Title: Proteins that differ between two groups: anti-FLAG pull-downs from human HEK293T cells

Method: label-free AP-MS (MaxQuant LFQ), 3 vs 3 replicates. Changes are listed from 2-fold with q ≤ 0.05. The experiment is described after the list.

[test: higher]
RPL35	3.2×
RPL8	3.1×
RPL6	3.1×
RPS8	3×
RPL3	2.7×
RPL7	2.6×
RPL32	2.3×
RPL18A	2.3×
NPM1	2.3×
RPL13	2.2×
RPS4X	2.2×
RPS26/RPS26P11	2.2×
RPL24	2.2×
RPLP2	2.2×
RPLP0	2.1×
RPS18	2.1×
RPL34	2×

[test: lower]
CDC37	2.5×
RUVBL1	2.3×
RUVBL2	2.2×
HSPA1A/HSPA1B	2×

The comparison: CX-4945 vs DMSO, in 3xFLAG-RPAP3 pull-downs. CX-4945 (silmitasertib) is an ATP-competitive inhibitor of protein kinase CK2, which phosphorylates serines in RPAP3, a core subunit of the HSP90 co-chaperone PAQosome. HEK293T cells expressing 3xFLAG-RPAP3 were exposed to 10 µM CX-4945 or DMSO for the last 16 hours before harvest at 48 hours after transfection. RPAP3 was then purified on anti-FLAG beads.

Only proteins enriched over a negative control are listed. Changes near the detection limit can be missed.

Ribosomal proteins of both subunits and nucleophosmin co-purify more with RPAP3 after CK2 inhibition, and the second CK2 inhibitor TBB gives a similar shift. Less of the RPAP3 bait itself was recovered from treated cells. The lower amounts of RUVBL1, RUVBL2, CDC37 and HSP70 therefore probably reflect reduced bait rather than weaker binding.